## PA14_29330 – Uncharacterized protein, Pseudomonas aeruginosa [A0A0H2ZCD0]

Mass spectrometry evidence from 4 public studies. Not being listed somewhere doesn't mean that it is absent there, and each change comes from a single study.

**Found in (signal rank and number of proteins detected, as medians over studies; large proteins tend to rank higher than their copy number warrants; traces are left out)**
- cultured cells — #1700 of 2600 (1 study)

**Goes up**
- Pseudomonas aeruginosa PA14 cultures | SsoPox W263I lactonase vs inactive SsoPox 5A8 | 4.4× (n=4)
- Pseudomonas aeruginosa PA14 cultures | GcL lactonase vs inactive SsoPox 5A8 | 5.1× (n=4)
- Pseudomonas aeruginosa PA14 cultures | SsoPox W263I plus GcL lactonases vs inactive SsoPox 5A8 | 5× (n=4)

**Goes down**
- Pseudomonas aeruginosa UCBPP-PA14 cells in MOPS minimal medium | nutrient-replete growth vs 48 h nitrogen starvation | 2.3× (n=4)
- Pseudomonas aeruginosa PA14 liquid cultures | 10 h vs 1 h of growth | 1.6× (n=4)